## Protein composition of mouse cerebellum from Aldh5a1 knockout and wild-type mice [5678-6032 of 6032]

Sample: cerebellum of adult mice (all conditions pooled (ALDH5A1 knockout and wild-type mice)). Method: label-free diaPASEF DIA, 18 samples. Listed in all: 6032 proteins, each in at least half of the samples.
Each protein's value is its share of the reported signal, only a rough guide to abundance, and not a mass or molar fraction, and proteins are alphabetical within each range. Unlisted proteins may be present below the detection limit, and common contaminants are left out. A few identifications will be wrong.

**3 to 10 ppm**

| gene | description |
| --- | --- |
| A2m | Alpha-2-macroglobulin-P |
| Aasdhppt | L-aminoadipate-semialdehyde dehydrogenase-phosphopantetheinyl transferase |
| Actr8 | Actin-related protein 8 |
| Adam9 | Disintegrin and metalloproteinase domain-containing protein 9 |
| Adcy2 | Adenylate cyclase type 2 |
| Adcy5 | Adenylate cyclase type 5 |
| Adcyap1r1 | Pituitary adenylate cyclase-activating polypeptide type I receptor |
| Adgrb2 | Adhesion G protein-coupled receptor B2 |
| Akap9 | A-kinase anchor protein 9 |
| Alg3 | Dol-P-Man:Man(5)GlcNAc(2)-PP-Dol alpha-1,3-mannosyltransferase |
| Amigo1 | Amphoterin-induced protein 1 |
| Amot | Angiomotin |
| Ankrd13a | Ankyrin repeat domain-containing protein 13A |
| Ano10 | Anoctamin-10 |
| Ap5z1 | AP-5 complex subunit zeta-1 |
| Arhgap20 | Rho GTPase-activating protein 20 |
| Arhgap33 | Rho GTPase-activating protein 33 |
| Ark2n | Protein ARK2N |
| Ascc3 | Activating signal cointegrator 1 complex subunit 3 |
| Atf7ip | Activating transcription factor 7-interacting protein 1 |
| Atg13 | Autophagy-related protein 13 |
| Atp11c | Phospholipid-transporting ATPase 11C |
| Atp7a | Copper-transporting ATPase 1 |
| B3galnt1 | UDP-GalNAc:beta-1,3-N-acetylgalactosaminyltransferase 1 |
| Bckdk | Branched-chain alpha-ketoacid dehydrogenase kinase |
| Bicd1 | Protein bicaudal D homolog 1 |
| Bloc1s4 | Biogenesis of lysosome-related organelles complex 1 subunit 4 |
| Bltp2 | Bridge-like lipid transfer protein family member 2 |
| Bola3 | BolA-like protein 3 |
| Brap | BRCA1-associated protein |
| Brat1 | Integrator complex assembly factor BRAT1 |
| Brd9 | Bromodomain-containing protein 9 |
| Brinp2 | BMP/retinoic acid-inducible neural-specific protein 2 |
| Brinp3 | BMP/retinoic acid-inducible neural-specific protein 3 |
| C1qb | Complement C1q subcomponent subunit B |
| Camta1 | Calmodulin-binding transcription activator 1 |
| Capn7 | Calpain-7 |
| Carmil3 | Capping protein, Arp2/3 and myosin-I linker protein 3 |
| Casp6 | Caspase-6 |
| Ccdc90b | Coiled-coil domain-containing protein 90B, mitochondrial |
| Ccnl1 | Cyclin-L1 |
| Cdh8 | Cadherin-8 |
| Cdk5r2 | Cyclin-dependent kinase 5 activator 2 |
| Cdk5rap3 | CDK5 regulatory subunit-associated protein 3 |
| Cdkl5 | Cyclin-dependent kinase-like 5 |
| Cemip2 | Cell surface hyaluronidase |
| Cep41 | Centrosomal protein of 41 kDa |
| Cfap20 | Cilia- and flagella-associated protein 20 |
| Chadl | Chondroadherin-like protein |
| Ciao2a | Cytosolic iron-sulfur assembly component 2A |
| Ciao3 | Cytosolic iron-sulfur assembly component 3 |
| Clec16a | Protein CLEC16A |
| Clptm1l | Lipid scramblase CLPTM1L |
| Cntn4 | Contactin-4 |
| Col6a1 | Collagen alpha-1(VI) chain |
| Coq3 | Ubiquinone biosynthesis O-methyltransferase, mitochondrial |
| Cpne4 | Copine-4 |
| Crebbp | Histone lysine acetyltransferase CREBBP |
| Crip1 | Cysteine-rich protein 1 |
| Cry2 | Cryptochrome-2 |
| Crybb1 | Beta-crystallin B1 |
| Ctnnbip1 | Beta-catenin-interacting protein 1 |
| Ctss | Cathepsin S |
| Ctu2 | Cytoplasmic tRNA 2-thiolation protein 2 |
| Cwc22 | Pre-mRNA-splicing factor CWC22 homolog |
| Cx3cl1 | Fractalkine |
| Cxxc5 | CXXC-type zinc finger protein 5 |
| Cyp4f37 | Cytochrome P450, family 4, subfamily f, polypeptide 37 |
| Dapk3 | Death-associated protein kinase 3 |
| Dbh | Dopamine beta-hydroxylase |
| Dcaf6 | DDB1- and CUL4-associated factor 6 |
| Ddx19b | RNA helicase |
| Ddx47 | Probable ATP-dependent RNA helicase DDX47 |
| Dennd4a | DENN domain containing 4A |
| Desi1 | Desumoylating isopeptidase 1 |
| Dlgap2 | Disks large-associated protein 2 |
| Dpagt1 | UDP-N-acetylglucosamine--dolichyl-phosphate N-acetylglucosaminephosphotransferase |
| Dph1 | 2-(3-amino-3-carboxypropyl)histidine synthase subunit 1 |
| Dph2 | 2-(3-amino-3-carboxypropyl)histidine synthase subunit 2 |
| Dync2h1 | Cytoplasmic dynein 2 heavy chain 1 |
| Edil3 | EGF-like repeat and discoidin I-like domain-containing protein 3 |
| Eml6 | Echinoderm microtubule-associated protein-like 6 |
| Enpp4 | Bis(5'-adenosyl)-triphosphatase enpp4 |
| Entpd5 | Ectonucleoside triphosphate diphosphohydrolase 5 |
| Epha4 | Ephrin type-A receptor 4 |
| Faap100 | Fanconi anemia core complex-associated protein 100 |
| Fam110b | Protein FAM110B |
| Fam185a | Protein FAM185A |
| Fbxo45 | F-box/SPRY domain-containing protein 1 |
| Fbxw11 | F-box/WD repeat-containing protein 11 |
| Fbxw5 | F-box/WD repeat-containing protein 5 |
| Fchsd2 | F-BAR and double SH3 domains protein 2 |
| Fdft1 | Squalene synthase |
| Fgfr3 | Fibroblast growth factor receptor 3 |
| Fmo5 | Flavin-containing monooxygenase 5 |
| Fn3k | Fructosamine-3-kinase |
| Focad | Focadhesin |
| Galnt1 | Polypeptide N-acetylgalactosaminyltransferase 1 |
| Gdpd5 | Glycerophosphodiester phosphodiesterase domain-containing protein 5 |
| Gid4 | Glucose-induced degradation protein 4 homolog |
| Gjb6 | Gap junction beta-6 protein |
| Golim4 | Golgi integral membrane protein 4 |
| Golph3 | Golgi phosphoprotein 3 |
| Golph3l | Golgi phosphoprotein 3-like |
| Golt1b | Vesicle transport protein GOT1B |
| Gosr2 | Golgi SNAP receptor complex member 2 |
| Gpatch11 | G patch domain-containing protein 11 |
| Gprasp2 | G-protein coupled receptor-associated sorting protein 2 |
| Grb10 | Growth factor receptor-bound protein 10 |
| Grin2a | Glutamate receptor ionotropic, NMDA 2A |
| Grip1 | Glutamate receptor-interacting protein 1 |
| Grk3 | G protein-coupled receptor kinase 3 |
| Gse1 | Genetic suppressor element 1 |
| Gstm2 | Glutathione S-transferase Mu 2 |
| Gtf2e2 | General transcription factor IIE subunit 2 |
| Guf1 | Translation factor Guf1, mitochondrial |
| Hace1 | E3 ubiquitin-protein ligase HACE1 |
| Heatr1 | HEAT repeat-containing protein 1 |
| Herc2 | E3 ubiquitin-protein ligase HERC2 |
| Herc3 | Hect domain and RLD 3 |
| Higd1a | HIG1 domain family member 1A, mitochondrial |
| Ift27 | Intraflagellar transport protein 27 homolog |
| Igfbp5 | Insulin-like growth factor-binding protein 5 |
| Il1rapl1 | Interleukin-1 receptor accessory protein-like 1 |
| Inip | SOSS complex subunit C |
| Ints14 | Integrator complex subunit 14 |
| Iqcb1 | IQ calmodulin-binding motif-containing protein 1 |
| Iqgap2 | Ras GTPase-activating-like protein IQGAP2 |
| Itfg2 | KICSTOR complex protein ITFG2 |
| Itga7 | Integrin alpha-7 |
| Itih5 | Inter-alpha-trypsin inhibitor heavy chain H5 |
| Jcad | Junctional cadherin 5-associated protein |
| Kcnn2 | Small conductance calcium-activated potassium channel protein 2 |
| Kctd4 | BTB/POZ domain-containing protein KCTD4 |
| Keap1 | Kelch-like ECH-associated protein 1 |
| Klhdc2 | Kelch domain-containing protein 2 |
| Klhdc3 | Kelch domain-containing protein 3 |
| Klhl42 | Kelch-like protein 42 |
| L3hypdh | Trans-L-3-hydroxyproline dehydratase |
| Las1l | Ribosomal biogenesis protein LAS1L |
| Ldlr | Low-density lipoprotein receptor |
| Lifr | Leukemia inhibitory factor receptor |
| Limd2 | LIM domain-containing protein 2 |
| Lmbrd2 | G-protein coupled receptor-associated protein LMBRD2 |
| Lrch2 | Leucine-rich repeat and calponin homology domain-containing protein 2 |
| Lrfn1 | Leucine-rich repeat and fibronectin type III domain-containing protein 1 |
| Lrrc73 | Leucine-rich repeat-containing protein 73 |
| Lrrc8b | Volume-regulated anion channel subunit LRRC8B |
| Ltn1 | E3 ubiquitin-protein ligase listerin |
| Lyrm9 | LYR motif-containing protein 9 |
| Lyst | Lysosomal-trafficking regulator |
| Lzts3 | Leucine zipper putative tumor suppressor 3 |
| Maged2 | Melanoma-associated antigen D1 |
| Man1b1 | Endoplasmic reticulum mannosyl-oligosaccharide 1,2-alpha-mannosidase |
| Map4k2 | Mitogen-activated protein kinase kinase kinase kinase 2 |
| Matn4 | Matrilin-4 |
| Mcc | Mutated in colorectal cancers |
| Mcm3ap | Germinal-center associated nuclear protein |
| Mdga1 | MAM domain-containing glycosylphosphatidylinositol anchor protein 1 |
| Med1 | Mediator of RNA polymerase II transcription subunit 1 |
| Med11 | Mediator of RNA polymerase II transcription subunit 11 |
| Med21 | Mediator of RNA polymerase II transcription subunit 21 |
| Med30 | Mediator of RNA polymerase II transcription subunit 30 |
| Megf8 | Multiple epidermal growth factor-like domains protein 8 |
| Mest | Mesoderm-specific transcript protein |
| Metap1d | Methionine aminopeptidase 1D, mitochondrial |
| Mettl13 | eEF1A lysine and N-terminal methyltransferase |
| Mib2 | E3 ubiquitin-protein ligase MIB2 |
| Morc3 | MORC family CW-type zinc finger protein 3 |
| Mtg1 | Mitochondrial ribosome-associated GTPase 1 |
| Mtm1 | Myotubularin |
| Mto1 | 5-taurinomethyluridine-[tRNA] synthase subunit MTO1, mitochondrial |
| Myl12a | Myosin, light chain 12A, regulatory, non-sarcomeric |
| Myo16 | Unconventional myosin-XVI |
| Ncoa2 | Nuclear receptor coactivator 2 |
| Ncor1 | Nuclear receptor corepressor 1 |
| Ndc1 | Nucleoporin NDC1 |
| Nek7 | Serine/threonine-protein kinase Nek7 |
| Nell2 | Protein kinase C-binding protein NELL2 |
| Nexn | Nexilin |
| Nfat5 | Nuclear factor of activated T-cells 5 |
| Nifk | MKI67 FHA domain-interacting nucleolar phosphoprotein |
| Nob1 | RNA-binding protein NOB1 |
| Noct | Nocturnin |
| Nol4l | Nucleolar protein 4-like |
| Npr2 | Atrial natriuretic peptide receptor 2 |
| Nr2f1 | COUP transcription factor 1 |
| Nr3c1 | Glucocorticoid receptor |
| Nrbf2 | Nuclear receptor-binding factor 2 |
| Nrp2 | Neuropilin-2 |
| Nsrp1 | Nuclear speckle splicing regulatory protein 1 |
| Nubp1 | Cytosolic Fe-S cluster assembly factor NUBP1 |
| Nudt18 | 8-oxo-dGDP phosphatase NUDT18 |
| Nwd2 | NACHT and WD repeat domain-containing protein 2 |
| Nyap1 | Neuronal tyrosine-phosphorylated phosphoinositide-3-kinase adapter 1 |
| Ormdl1 | ORM1-like protein 1 |
| P0C913 | Overexpressed in colon carcinoma 1 protein homolog |
| Pak1ip1 | p21-activated protein kinase-interacting protein 1 |
| Pan3 | PAN2-PAN3 deadenylation complex subunit Pan3 |
| Panx1 | Pannexin-1 |
| Papss2 | Bifunctional 3'-phosphoadenosine 5'-phosphosulfate synthase 2 |
| Pbx1 | Pre-B-cell leukemia transcription factor 1 |
| Pcdh19 | Protocadherin-19 |
| Pdcl | Phosducin-like protein |
| Pde10a | cAMP and cAMP-inhibited cGMP 3',5'-cyclic phosphodiesterase 10A |
| Pde4dip | Phosphodiesterase 4D interacting protein (myomegalin) |
| Pex16 | Peroxisomal membrane protein PEX16 |
| Pex3 | Peroxisomal biogenesis factor 3 |
| Phactr3 | Phosphatase and actin regulator 3 |
| Pigg | Phosphatidylinositol glycan anchor biosynthesis, class G |
| Pik3cb | Phosphatidylinositol 4,5-bisphosphate 3-kinase catalytic subunit beta isoform |
| Pir | Pirin |
| Pja1 | E3 ubiquitin-protein ligase Praja-1 |
| Plekha7 | Pleckstrin homology domain-containing family A member 7 |
| Plxnb3 | Plexin-B3 |
| Pnpla7 | Patatin-like phospholipase domain-containing protein 7 |
| Podxl2 | Podocalyxin-like protein 2 |
| Polr2m | DNA-directed RNA polymerase II subunit GRINL1A |
| Ppil3 | Peptidyl-prolyl cis-trans isomerase-like 3 |
| Ppp1r11 | E3 ubiquitin-protein ligase PPP1R11 |
| Ppp4r1 | Serine/threonine-protein phosphatase 4 regulatory subunit 1 |
| Prdm8 | PR domain zinc finger protein 8 |
| Psd | PH and SEC7 domain-containing protein 1 |
| Psme4 | Proteasome activator complex subunit 4 |
| Ptdss1 | Phosphatidylserine synthase 1 |
| Pum3 | Pumilio homolog 3 |
| Pwwp2a | PWWP domain-containing protein 2A |
| Rab34 | Ras-related protein Rab-34 |
| Rab3ip | RAB3A interacting protein |
| Rabep2 | Rab GTPase-binding effector protein 2 |
| Ralgps1 | Ras-specific guanine nucleotide-releasing factor RalGPS1 |
| Rbbp6 | E3 ubiquitin-protein ligase RBBP6 |
| Rbck1 | RanBP-type and C3HC4-type zinc finger-containing protein 1 |
| Rbm12b2 | RNA-binding protein 12B-B |
| Rbm45 | RNA-binding protein 45 |
| Rbm5 | RNA-binding protein 5 |
| Rbm7 | RNA-binding protein 7 |
| Rchy1 | RING finger and CHY zinc finger domain-containing protein 1 |
| Retreg2 | Reticulophagy regulator 2 |
| Rhof | Rho-related GTP-binding protein RhoF |
| Rnd2 | Rho-related GTP-binding protein RhoN |
| Rnf216 | E3 ubiquitin-protein ligase RNF216 |
| Rnf34 | E3 ubiquitin-protein ligase RNF34 |
| Rpap1 | RNA polymerase II-associated protein 1 |
| Rpp14 | Hydroxyacyl-thioester dehydratase type 2 |
| Rrp12 | RRP12-like protein |
| Rsrc1 | Serine/Arginine-related protein 53 |
| Rtkn | Rhotekin |
| Rundc3b | RUN domain-containing protein 3B |
| Rwdd2a | RWD domain-containing protein 2A |
| S100a4 | Protein S100-A4 |
| Saal1 | Protein SAAL1 |
| Sap30bp | SAP30-binding protein |
| Sdk2 | Protein sidekick-2 |
| Sec14l1 | SEC14-like protein 1 |
| Sema4c | Semaphorin-4C |
| Shtn1 | Shootin-1 |
| Sipa1l3 | Signal-induced proliferation-associated 1-like protein 3 |
| Slain1 | SLAIN motif-containing protein 1 |
| Slc25a33 | Solute carrier family 25 member 33 |
| Slc25a35 | Solute carrier family 25 member 35 |
| Slc25a44 | Solute carrier family 25 member 44 |
| Slc29a2 | Equilibrative nucleoside transporter 2 |
| Slc30a10 | Calcium/manganese antiporter SLC30A10 |
| Slc33a1 | Acetyl-coenzyme A transporter 1 |
| Slc35g2 | Solute carrier family 35 member G2 |
| Slc4a2 | Anion exchange protein 2 |
| Slc5a3 | Sodium/myo-inositol cotransporter |
| Slitrk4 | SLIT and NTRK-like protein 4 |
| Smg5 | Nonsense-mediated mRNA decay factor SMG5 |
| Smg9 | Nonsense-mediated mRNA decay factor SMG9 |
| Smyd3 | Histone-lysine N-methyltransferase SMYD3 |
| Sntb1 | Beta-1-syntrophin |
| Sorcs3 | VPS10 domain-containing receptor SorCS3 |
| Sos2 | Son of sevenless homolog 2 |
| Spata2 | Spermatogenesis-associated protein 2 |
| Spin1 | Spindlin-1 |
| Spryd3 | SPRY domain containing 3 |
| Ssh2 | Protein phosphatase Slingshot homolog 2 |
| Stard5 | StAR-related lipid transfer protein 5 |
| Stat3 | Signal transducer and activator of transcription 3 |
| Steep1 | STING ER exit protein |
| Strada | STE20-related kinase adapter protein alpha |
| Sybu | Syntabulin |
| Syne2 | Nesprin-2 |
| Synpo | Synaptopodin |
| Szt2 | KICSTOR complex protein SZT2 |
| Tab2 | TGF-beta-activated kinase 1 and MAP3K7-binding protein 2 |
| Tada3 | Transcriptional adapter 3 |
| Taf6l | TAF6-like RNA polymerase II p300/CBP-associated factor-associated factor 65 kDa subunit 6L |
| Tasor | Protein TASOR |
| Tbc1d22b | TBC1 domain family, member 22B |
| Tbl1x | F-box-like/WD repeat-containing protein TBL1X |
| Tenm3 | Teneurin-3 |
| Tenm4 | Teneurin-4 |
| Tex2 | Testis-expressed protein 2 |
| Tfb1m | Dimethyladenosine transferase 1, mitochondrial |
| Timmdc1 | Complex I assembly factor TIMMDC1, mitochondrial |
| Tlnrd1 | Talin rod domain-containing protein 1 |
| Tm2d2 | TM2 domain-containing protein 2 |
| Tmbim6 | Bax inhibitor 1 |
| Tmem120b | Transmembrane protein 120B |
| Tmem151a | Transmembrane protein 151A |
| Tmem87b | Transmembrane protein 87B |
| Tom1l1 | TOM1-like protein 1 |
| Tpd52l1 | Tpd52l1 protein |
| Trafd1 | TRAF-type zinc finger domain-containing protein 1 |
| Trak1 | Trafficking kinesin-binding protein 1 |
| Trim35 | E3 ubiquitin-protein ligase TRIM35 |
| Trim67 | Tripartite motif-containing protein 67 |
| Trip4 | Activating signal cointegrator 1 |
| Trmt10c | tRNA methyltransferase 10 homolog C |
| Tspan13 | Tetraspanin-13 |
| Ttbk2 | Tau-tubulin kinase 2 |
| Ttc27 | Tetratricopeptide repeat protein 27 |
| Ttc3 | E3 ubiquitin-protein ligase TTC3 |
| Tulp3 | Tubby-related protein 3 |
| Ubr7 | Putative E3 ubiquitin-protein ligase UBR7 |
| Ugcg | Ceramide glucosyltransferase |
| Ugdh | UDP-glucose 6-dehydrogenase |
| Use1 | Vesicle transport protein USE1 |
| Usp25 | Ubiquitin carboxyl-terminal hydrolase 25 |
| Usp30 | Ubiquitin carboxyl-terminal hydrolase 30 |
| Usp34 | Ubiquitin carboxyl-terminal hydrolase 34 |
| Usp35 | ubiquitinyl hydrolase 1 |
| Utp4 | U3 small nucleolar RNA-associated protein 4 homolog |
| Vezt | Vezatin |
| Virma | Protein virilizer homolog |
| Vkorc1l1 | Vitamin K epoxide reductase complex subunit 1-like protein 1 |
| Vma12 | Vacuolar ATPase assembly protein VMA12 |
| Wapl | Wings apart-like protein homolog |
| Wdr73 | Integrator complex assembly factor WDR73 |
| Wiz | Widely-interspaced zinc finger motifs |
| Xpo4 | Exportin-4 |
| Zfyve19 | Abscission/NoCut checkpoint regulator |
| Zfyve27 | Protrudin |
| Zfyve9 | Zinc finger FYVE domain-containing protein |
| Zgpat | Zinc finger CCCH-type with G patch domain-containing protein |
| Znf330 | Zinc finger protein 330 |
| Znf346 | Zinc finger protein 346 |
| Znf598 | E3 ubiquitin-protein ligase ZNF598 |
| Znf629 | Zinc finger protein 629 |
| Znf800 | Zinc finger protein 800 |
| Znf830 | Zinc finger protein 830 |

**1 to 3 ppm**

| symbol | name |
| --- | --- |
| Cdc123 | Translation initiation factor eIF2 assembly protein |
| Cracdl | Capping protein inhibiting regulator of actin like |
| Crh | Corticoliberin |
| Cyb5d2 | Neuferricin |
| Dvl1 | Segment polarity protein dishevelled homolog DVL-1 |
| Heatr5a | HEAT repeat-containing protein 5A |
| Irak1 | Interleukin-1 receptor-associated kinase 1 |
| Lrrk2 | Leucine-rich repeat serine/threonine-protein kinase 2 |
| Peak1 | Inactive tyrosine-protein kinase PEAK1 |
| Serpinf1 | Pigment epithelium-derived factor |
| Tbc1d19 | TBC1 domain family, member 19 |